**LOC100527041 (Beta-hexosaminidase) in Glycine max**

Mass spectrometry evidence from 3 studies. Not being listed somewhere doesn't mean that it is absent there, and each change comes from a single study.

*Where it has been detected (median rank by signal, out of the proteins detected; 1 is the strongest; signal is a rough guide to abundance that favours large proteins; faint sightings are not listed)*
  seed: #1600 of 3500 (1 study)
  alternative protein food: #2100 of 4300 (1 study)
  leaf: #4700 of 7200 (1 study)